NEPrilysin metallopeptidase family (nep-22), Caenorhabditis elegans

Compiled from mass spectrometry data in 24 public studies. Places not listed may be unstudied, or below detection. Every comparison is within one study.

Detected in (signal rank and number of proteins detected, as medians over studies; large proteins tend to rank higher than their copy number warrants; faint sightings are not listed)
* intestine — rank 380 of 2100 (1 study)
* young adult — rank 590 of 3000 (4 studies, 500 to 710)
* larva — rank 680 of 3300 (1 study)
* whole animal — rank 1200 of 4700 (4 studies, 970 to 1800)
* whole body — rank 1300 of 5100 (4 studies, 830 to 1600)
* L4 larva — rank 870 of 1700 (1 study)
* whole organism — rank 1800 of 4100 (6 studies, 960 to 2400)
* adult worm — rank 1300 of 2100 (1 study)

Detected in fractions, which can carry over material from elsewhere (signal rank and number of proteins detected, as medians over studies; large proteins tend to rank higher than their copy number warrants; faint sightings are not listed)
* whole animal, polysomes — rank 830 of 2900 (1 study)

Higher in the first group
* L3 larvae (exiting dauer) vs dauer larvae, in whole daf-2(e1370) mutant Caenorhabditis elegans larvae: quantified only in L3 larva (n=3)

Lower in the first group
* adult day 5 vs adult day 1, in single whole adult Caenorhabditis elegans worms: 2.2-fold (n=11)
* ufd-3 mutant vs wild type, in whole Caenorhabditis elegans worms: 1.7-fold (n=3)
* added Sip1 vs no added chaperone, in insoluble fraction of lysate from non-synchronized hsp-17 deletion Caenorhabditis elegans heated at 37 °C: 2-fold (n=4)
* day 15 vs day 1 of adulthood, wild type, in whole adult C. elegans worms: 1.9-fold (n=4)
* vhl-1(ok161) mutant vs wild type, in young adult Caenorhabditis elegans worms: 3.2-fold (n=3)
* cisplatin (300 ug/ml, 6 h) vs untreated, in 1-day-old adult Caenorhabditis elegans wild-type worms: 1.4-fold (n=4)
* cisplatin (300 ug/ml, 6 h) vs untreated, in sek-1 mutants, in 1-day-old adult Caenorhabditis elegans sek-1 mutant worms: 1.5-fold (n=4)

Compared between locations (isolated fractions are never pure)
* gonad vs intestine, single-worm tissue, in Caenorhabditis elegans: quantified only in intestine, 1 worm (n=6)
* gonad vs intestine, tissue pooled from five worms, in Caenorhabditis elegans: quantified only in intestine, 5 worms (n=4)
* gonad vs intestine, in Caenorhabditis elegans: quantified only in intestine (n=3)